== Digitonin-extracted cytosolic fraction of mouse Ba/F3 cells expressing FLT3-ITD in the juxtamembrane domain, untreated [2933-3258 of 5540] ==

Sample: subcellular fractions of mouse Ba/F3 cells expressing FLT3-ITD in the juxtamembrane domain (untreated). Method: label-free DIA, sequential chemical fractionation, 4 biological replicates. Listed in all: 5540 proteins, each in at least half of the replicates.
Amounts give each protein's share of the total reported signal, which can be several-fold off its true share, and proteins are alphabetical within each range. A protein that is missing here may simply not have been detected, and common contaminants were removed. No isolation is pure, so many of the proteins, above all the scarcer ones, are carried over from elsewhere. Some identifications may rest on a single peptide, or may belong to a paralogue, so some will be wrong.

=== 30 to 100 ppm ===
Aak1 [Q3UHJ0]: annotated in: cell membrane and membrane; Aar2 [Q9D2V5]; Aatf [Q9JKX4]: annotated in: nucleus and nucleolus; Abt1 [Q9QYL7]: annotated in: nucleus and nucleolus; Acaa2 [Q8BWT1]: annotated in: mitochondrion; Acap2 [Q6ZQK5]: annotated in: endosome membrane and cell membrane; Acot11 [Q8VHQ9]: annotated in: mitochondrion and cytoplasm; Ado [Q6PDY2]; Aen [Q9CZI9]: annotated in: nucleus and nucleolus; Agap2 [Q3UHD9]: annotated in: cytoplasm and nucleus; Agpat3 [Q9D517]: annotated in: endoplasmic reticulum and nucleus; Ahcyl2 [Q68FL4]: annotated in: cytoplasm and microsome; Akap8l [Q9R0L7]: annotated in: nucleus and pml body; Anapc7 [Q9WVM3]: annotated in: cytoplasm and cytoskeleton; Ankmy2 [Q3TPE9]: annotated in: cell projection and cilium; Anln [Q8K298]: annotated in: nucleus and cytoplasm; Ap3s1 [Q9DCR2]: annotated in: Golgi and cytoplasmic vesicle membrane; Ap4m1 [Q9JKC7]: annotated in: Golgi and early endosome.
Arap3 [Q8R5G7]: annotated in: cytoplasm and cell membrane; Arfgap3 [Q9D8S3]: annotated in: cytoplasm and Golgi; Arfgef2 [A2A5R2]: annotated in: cytoplasm and membrane; Arhgap10 [Q6Y5D8]: annotated in: cytoplasm and perinuclear region; Arhgap15 [Q811M1]: annotated in: cytoplasm and membrane; Arhgef6 [Q8K4I3]: annotated in: cell projection and lamellipodium; Arid1a [A2BH40]: annotated in: nucleus; Arrb2 [Q91YI4]: annotated in: cytoplasm and nucleus; Arsa [P50428]: annotated in: endoplasmic reticulum and lysosome; Asah2 [Q9JHE3]: annotated in: cell membrane and membrane raft; Ascc3 [E9PZJ8]: annotated in: nucleus and cytoplasm; Atf1 [P81269]: annotated in: nucleus; Atp1a3 [Q6PIC6]: annotated in: cell membrane; Atp2b1 [G5E829]: annotated in: cell membrane and basolateral cell membrane; Atp6v0d1 [P51863]: annotated in: membrane and lysosome; Brat1 [Q8C3R1]: annotated in: nucleus and cytoplasm; Btd [Q8CIF4]: annotated in: secreted and extracellular space; Btf3l4 [Q9CQH7].
C1d [O35473]: annotated in: nucleus and cytoplasm; Ca13 [Q9D6N1]; Cacul1 [Q8R0X2]; Cast [P51125]; Ccdc137 [Q8R0K4]: annotated in: chromosome; Ccdc186 [Q8C9S4]; Ccna2 [P51943]: annotated in: nucleus and cytoplasm; Ccnk [O88874]: annotated in: nucleus; Cd2bp2 [Q9CWK3]: annotated in: cytoplasm and nucleus; Cdc45 [Q9Z1X9]: annotated in: nucleus; Cdk18 [Q04899]; Cdk7 [Q03147]: annotated in: nucleus and cytoplasm; Cdkn2c [Q60772]; Cenpe [Q6RT24]: annotated in: cytoplasm and cytoskeleton; Cep350 [E9Q309]: annotated in: cytoplasm and cytoskeleton; Cfp [P11680]: annotated in: secreted; Chek1 [O35280]: annotated in: nucleus and chromosome; Chp1 [P61022]: annotated in: nucleus and cytoplasm.
Chrac1 [Q9JKP8]: annotated in: nucleus; Chtf8 [P0CG15]: annotated in: nucleus; Chuk [Q60680]: annotated in: cytoplasm and nucleus; Cip2a [Q8BWY9]: annotated in: cytoplasm and chromosome; Clk3 [O35492]: annotated in: nucleus and cytoplasm; Cnot8 [Q9D8X5]: annotated in: cytoplasm and nucleus; Cog1 [Q9Z160]: annotated in: Golgi; Commd7 [Q8BG94]: annotated in: cytoplasmic vesicle; Cpsf7 [Q8BTV2]: annotated in: nucleus and cytoplasm; Crlf3 [Q9Z2L7]: annotated in: cytoplasm; Crnkl1 [P63154]: annotated in: nucleus; Crtc1 [Q68ED7]: annotated in: cytoplasm and nucleus; Ctnna1 [P26231]: annotated in: cytoplasm and cytoskeleton; Cul4b [A2A432]: annotated in: cytoplasm and nucleus; Dap [Q91XC8]; Daxx [O35613]: annotated in: cytoplasm and nucleus; Dcaf1 [Q80TR8]: annotated in: cytoplasm and nucleus; Ddx31 [Q6NZQ2]: annotated in: nucleus and nucleolus.
Ddx55 [Q6ZPL9]: annotated in: nucleus and nucleoplasm; Dhx32 [Q8BZS9]: annotated in: nucleus and mitochondrion; Dnajc9 [Q91WN1]: annotated in: nucleus and cytoplasm; Dnmbp [Q6TXD4]: annotated in: cytoplasm and Golgi; Dnttip2 [Q8R2M2]: annotated in: nucleus and nucleolus; Ect2 [Q07139]: annotated in: nucleus and cytoplasm; Eef1akmt1 [Q9CY45]: annotated in: cytoplasm; Eef1akmt2 [Q9D853]: annotated in: cytoplasm and nucleus; Eef2kmt [Q3UZW7]: annotated in: cytoplasm; Eif1b [Q9CXU9]; Eif2ak2 [Q03963]: annotated in: cytoplasm and nucleus; Eif4e3 [Q9DBB5]; Elf2 [Q9JHC9]: annotated in: nucleus; Ell [O08856]: annotated in: nucleus and cajal body; Eloa [Q8CB77]: annotated in: nucleus; Enpp4 [Q8BTJ4]: annotated in: cell membrane; Epdr1 [Q99M71]: annotated in: lysosome and secreted; Eri3 [Q8C460].
Exoc1 [Q8R3S6]: annotated in: midbody and midbody ring; Exoc3 [Q6KAR6]: annotated in: cytoplasm and perinuclear region; Exoc8 [Q6PGF7]: annotated in: cytoplasm and perinuclear region; Fanci [Q8K368]: annotated in: nucleus and cytoplasm; Fgfr1op; Fhit [O89106]: annotated in: cytoplasm and nucleus; Foxk1 [P42128]: annotated in: nucleus and cytoplasm; Frmd8 [Q3UFK8]: annotated in: cytoplasm and cytosol; Fuca2 [Q99KR8]: annotated in: secreted; Fuk; Gabpa [Q00422]: annotated in: nucleus; Gabpb1 [Q00420]: annotated in: nucleus; Galt [Q03249]; Gatad2a [Q8CHY6]: annotated in: nucleus and chromosome; Gfer [P56213]: annotated in: mitochondrion; Gfm1 [Q8K0D5]: annotated in: mitochondrion; Gfod1 [Q3UHD2]: annotated in: secreted; Gigyf1 [Q99MR1].
Gins3 [Q9CY94]: annotated in: nucleus and chromosome; Gk [Q64516]: annotated in: mitochondrion and nucleus; Gla [P51569]: annotated in: lysosome; Gls [D3Z7P3]: annotated in: mitochondrion and cytoplasm; Gm49416; Gna13 [P27601]: annotated in: membrane and melanosome; Golga3 [P55937]: annotated in: cytoplasm and Golgi; Grcc10 [O35127]: annotated in: cytoplasm; Grsf1 [Q8C5Q4]: annotated in: mitochondrion; Grwd1 [Q810D6]: annotated in: nucleus and nucleolus; Gsk3a [Q2NL51]; Gtf2h4 [O70422]: annotated in: nucleus; Gtse1 [Q8R080]: annotated in: cytoplasm and cytoskeleton; Haghl [Q9DB32]; Haus1 [Q8BHX1]: annotated in: cytoplasm and cytoskeleton; Haus3 [Q8QZX2]: annotated in: cytoplasm and cytoskeleton; Hdac3 [O88895]: annotated in: nucleus and chromosome; Hdac6 [Q9Z2V5]: annotated in: cytoplasm and cytoskeleton.
Heatr6 [Q6P1G0]; Helz [Q6DFV5]: annotated in: nucleus; Hirip3 [Q8BLH7]: annotated in: nucleus; Hist2h2ab; Hjurp [Q6PG16]: annotated in: nucleus and nucleolus; Hpcal1 [P62748]: annotated in: membrane; Htt [P42859]: annotated in: cytoplasm and nucleus; Ica1 [P97411]: annotated in: cytoplasm and cytosol; Idua [P48441]: annotated in: lysosome; Ift140 [E9PY46]: annotated in: cytoplasm and cytoskeleton; Ik [Q9Z1M8]: annotated in: nucleus and nucleoplasm; Ikbkg [O88522]: annotated in: cytoplasm and nucleus; Ing3 [Q8VEK6]: annotated in: nucleus; Ints1 [Q6P4S8]: annotated in: nucleus; Ints2 [Q80UK8]: annotated in: nucleus and cytoplasm; Irf3 [P70671]: annotated in: cytoplasm and nucleus; Itga5 [P11688]: annotated in: cell membrane and cell junction; Itgb1 [P09055]: annotated in: cell membrane and cell projection.
Itgb2 [P11835]: annotated in: cell membrane and membrane raft; Itm2b [O89051]: annotated in: Golgi and cell membrane; Jade3 [Q6IE82]; Kdm2b [Q6P1G2]: annotated in: nucleus and nucleolus; Kif13b; Kifc1 [Q9QWT9]: annotated in: nucleus and cytoplasm; Klc2 [O88448]: annotated in: cytoplasm and cytoskeleton; Klhl2 [Q8JZP3]: annotated in: cytoplasm and cytoskeleton; Kptn [Q8VCX6]: annotated in: lysosome and cell projection; Lamtor4 [Q8CF66]: annotated in: lysosome; Lrp12 [Q8BUJ9]: annotated in: membrane and coated pit; Lrrc41 [Q8K1C9]; Lss [Q8BLN5]: annotated in: endoplasmic reticulum; Ltv1 [Q6NSQ7]; Map3k4 [O08648]: annotated in: cytoplasm and perinuclear region; Map3k7 [Q62073]: annotated in: cytoplasm and cell membrane; Max [P28574]: annotated in: nucleus and cell projection; Mcm3ap [Q9WUU9]: annotated in: cytoplasm and nucleus.
Mecr [Q9DCS3]: annotated in: mitochondrion; Med8 [Q9D7W5]: annotated in: nucleus; Melk [Q61846]: annotated in: cell membrane; Mettl14 [Q3UIK4]: annotated in: nucleus; Mettl26 [Q9DCS2]; Mkln1 [O89050]: annotated in: cytoplasm and cytosol; Mob3a [Q8BSU7]; Mocos [Q14CH1]; Mpi [Q924M7]: annotated in: cytoplasm; Mroh1 [E0CZ22]: annotated in: lysosome; Msantd2 [Q6NZR2]; Mthfsd [Q3URQ7]; Mtmr2 [Q9Z2D1]: annotated in: cytoplasm and early endosome membrane; Naaa [Q9D7V9]: annotated in: lysosome and membrane; Naf1 [Q3UMQ8]: annotated in: cytoplasm and nucleus; Ndfip1 [Q8R0W6]: annotated in: endosome membrane and Golgi; Ndufab1 [Q9CR21]: annotated in: mitochondrion; Ndufv1 [Q91YT0]: annotated in: mitochondrion.
Nedd4l [Q8CFI0]: annotated in: cytoplasm and Golgi; Nfyb [P63139]: annotated in: nucleus; Nop53 [Q8BK35]: annotated in: nucleus and nucleolus; Nptn [P97300]: annotated in: cell membrane and postsynaptic density; Nsmaf [O35242]; Nucb1 [Q02819]: annotated in: Golgi and cytoplasm; Nudt14 [Q9D142]: annotated in: cytoplasm; Nudt16l1 [Q8VHN8]: annotated in: nucleus; Nudt4 [Q8R2U6]: annotated in: cytoplasm; Nufip2 [Q5F2E7]: annotated in: nucleus and cytoplasm; Numb [Q9QZS3]: annotated in: cell membrane and endosome membrane; Nup107 [Q8BH74]: annotated in: nucleus and nuclear pore complex; Oxct1 [Q9D0K2]: annotated in: mitochondrion; Palm [Q9Z0P4]: annotated in: cell membrane and cell projection; Parp14 [Q2EMV9]: annotated in: nucleus and cytoplasm; Patl1 [Q3TC46]: annotated in: cytoplasm and p-body; Pcca [Q91ZA3]: annotated in: mitochondrion; Pcnt [P48725]: annotated in: cytoplasm and cytoskeleton.
Pcyt1a [P49586]: annotated in: cytoplasm and cytosol; Pcyt2 [Q922E4]; Pds5b [Q4VA53]: annotated in: nucleus; Phka2 [Q8BWJ3]: annotated in: cell membrane; Phykpl [Q8R1K4]: annotated in: mitochondrion; Pias1 [O88907]: annotated in: nucleus and pml body; Pik3cb [Q8BTI9]: annotated in: cytoplasm and nucleus; Pik3r1 [P26450]; Pitpnm1 [O35954]: annotated in: cytoplasm and Golgi; Pja2 [Q80U04]: annotated in: cytoplasm and cell membrane; Pkn2 [Q8BWW9]: annotated in: cytoplasm and nucleus; Pofut2 [Q8VHI3]: annotated in: endoplasmic reticulum and Golgi; Poglut1 [Q8BYB9]: annotated in: endoplasmic reticulum; Polr2h [Q923G2]: annotated in: nucleus and nucleolus; Ppp1r10 [Q80W00]: annotated in: nucleus and chromosome; Ppp4r1 [Q8K2V1]; Prmt7 [Q922X9]: annotated in: cytoplasm and cytosol; Prpf39 [Q8K2Z2]: annotated in: nucleus.
Prps1l1; Pstpip1 [P97814]: annotated in: cytoplasm and perinuclear region; Pstpip2 [Q99M15]: annotated in: cytoplasm and membrane; Ptar1; Ptpn9 [O35239]: annotated in: cytoplasm; Qser1 [A0A338P6K9]: annotated in: chromosome; R3hcc1l [Q8BJM3]; Rab5a [Q9CQD1]: annotated in: cell membrane and early endosome membrane; Rabgef1 [Q9JM13]: annotated in: cytoplasm and early endosome; Rabl3 [Q9D4V7]; Rad21 [Q61550]: annotated in: nucleus and chromosome; Rad51ap1 [Q8C551]: annotated in: chromosome and nucleus; Raly [Q64012]: annotated in: nucleus; Ranbp10 [Q6VN19]: annotated in: cytoplasm and nucleus; Rap1a [P62835]: annotated in: cell membrane and cell junction; Rasa3 [Q60790]; Rbm26 [Q6NZN0]; Rbm38 [Q62176]: annotated in: cytoplasm and cytosol.
Rel [P15307]: annotated in: nucleus; Relch [Q148V7]: annotated in: recycling endosome and Golgi; Ric1 [Q69ZJ7]: annotated in: cytoplasm and cytosol; Rin3 [P59729]: annotated in: cytoplasm and cytoplasmic vesicle; Rnf25 [Q9QZR0]: annotated in: cytoplasm; Rpl7l1 [Q9D8M4]; Rpn2 [Q9DBG6]: annotated in: endoplasmic reticulum; Rpp38 [Q80UU2]: annotated in: nucleus and nucleolus; Rps19bp1 [Q8C6B9]: annotated in: nucleus and nucleolus; Rras [P10833]: annotated in: cell membrane; Rrp36 [Q3UFY0]: annotated in: nucleus and nucleolus; Scaf8 [Q6DID3]: annotated in: nucleus; Scyl2 [Q8CFE4]: annotated in: cytoplasmic vesicle and clathrin-coated vesicle; Selenof [Q9ERR7]: annotated in: endoplasmic reticulum; Sell [P18337]: annotated in: cell membrane; Sergef [Q80YD6]: annotated in: cytoplasm and nucleus; Setdb1 [O88974]: annotated in: nucleus and chromosome; Sfswap [Q3USH5]: annotated in: nucleus.
Sh2b1 [Q91ZM2]: annotated in: cytoplasm and membrane; Sh3glb1 [Q9JK48]: annotated in: cytoplasm and Golgi; Sh3pxd2a [O89032]: annotated in: cytoplasm and cell projection; Shcbp1 [Q9Z179]: annotated in: midbody and cytoplasm; Sike1 [Q9CPR7]: annotated in: cytoplasm; Slc9a3r2; Sltm [Q8CH25]: annotated in: nucleus; Slu7 [Q8BHJ9]: annotated in: nucleus and cytoplasm; Smad4 [P97471]: annotated in: cytoplasm and nucleus; Smarcal1 [Q8BJL0]: annotated in: nucleus; Smarcc1 [P97496]: annotated in: nucleus and cytoplasm; Smarce1 [O54941]: annotated in: nucleus; Smc5 [Q8CG46]: annotated in: nucleus and chromosome; Smg1 [Q8BKX6]: annotated in: nucleus and cytoplasm; Snap23 [O09044]: annotated in: cell membrane and synapse; Soga1; Spdl1 [Q923A2]: annotated in: cytoplasm and cytoskeleton; Spta1 [P08032]: annotated in: cytoplasm and cytoskeleton.
Stk17b [Q8BG48]: annotated in: nucleus and cell membrane; Stk24 [Q99KH8]: annotated in: cytoplasm and nucleus; Strn3 [Q9ERG2]: annotated in: cytoplasm and membrane; Stx4 [P70452]: annotated in: cell membrane and cell projection; Sumf1 [Q8R0F3]: annotated in: endoplasmic reticulum; Sumf2 [Q8BPG6]: annotated in: endoplasmic reticulum; Supt3; Surf4 [Q64310]: annotated in: endoplasmic reticulum and Golgi; Synrg [Q5SV85]: annotated in: cytoplasm and cytosol; Tacc3 [Q9JJ11]: annotated in: cytoplasm and cytoskeleton; Taf12 [Q8VE65]: annotated in: nucleus; Taf5l [Q91WQ5]: annotated in: nucleus; Taok3 [Q8BYC6]: annotated in: cytoplasm and cell membrane; Tbc1d1 [Q60949]: annotated in: nucleus; Tbc1d25 [A1A5B6]: annotated in: cytoplasm and cytoplasmic vesicle; Tbce [Q8CIV8]: annotated in: cytoplasm and cytoskeleton; Tbl1x [Q9QXE7]: annotated in: nucleus; Tcf19 [Q99KJ5]: annotated in: nucleus.
Tcf25 [Q8R3L2]: annotated in: nucleus and cytoplasm; Tcp11l1 [Q8BTG3]; Tdrd3 [Q91W18]: annotated in: cytoplasm and nucleus; Tdrd7 [Q8K1H1]: annotated in: cytoplasm; Thoc1 [Q8R3N6]: annotated in: nucleus and nucleoplasm; Tpm4 [Q6IRU2]: annotated in: cytoplasm and cytoskeleton; Trim27 [Q62158]: annotated in: nucleus and cytoplasm; Trub1 [Q8C0D0]: annotated in: nucleus and cytoplasm; Tsg101 [Q61187]: annotated in: cytoplasm and early endosome membrane; Ttc39c [Q8VE09]; Ttn [A2ASS6]: annotated in: cytoplasm and nucleus; Ttpal [Q9D3D0]; Tube1 [Q9D6T1]: annotated in: cytoplasm and cytoskeleton; Tubg1 [P83887]: annotated in: cytoplasm and cytoskeleton; Txnl4a [P83877]: annotated in: nucleus; Uck1 [P52623]; Usp1 [Q8BJQ2]: annotated in: nucleus; Usp16 [Q99LG0]: annotated in: nucleus and cytoplasm.
Vamp7 [P70280]: annotated in: cytoplasmic vesicle and secretory vesicle membrane; Vamp8 [O70404]: annotated in: lysosome and late endosome membrane; Vdac2 [Q60930]: annotated in: mitochondrion and membrane; Vps28 [Q9D1C8]: annotated in: cell membrane and late endosome membrane; Vps53 [Q8CCB4]: annotated in: Golgi and endosome membrane; Wdr11 [Q8K1X1]: annotated in: cytoplasm and cytoskeleton; Wrap53 [Q8VC51]: annotated in: nucleus and cajal body; Wrn [O09053]: annotated in: nucleus and nucleolus; Xpo6 [Q924Z6]: annotated in: nucleus and cytoplasm; Xylb [Q3TNA1]; Yipf5 [Q9EQQ2]: annotated in: Golgi and cytoplasmic vesicle; Zbtb8os [Q505B7]; Zfand5 [O88878]: annotated in: cytoplasm; Zfp809 [G3X9G7]: annotated in: nucleus; Znf598 [Q80YR4]: annotated in: cytoplasm and cytosol; Znf787 [Q8BIF9]: annotated in: nucleus; Znf830 [Q8R1N0]: annotated in: nucleus and chromosome; Znhit3 [Q9CQK1]: annotated in: cytoplasm and nucleus.
Zw10 [O54692]: annotated in: cytoplasm and endoplasmic reticulum; Zyg11b [Q3UFS0].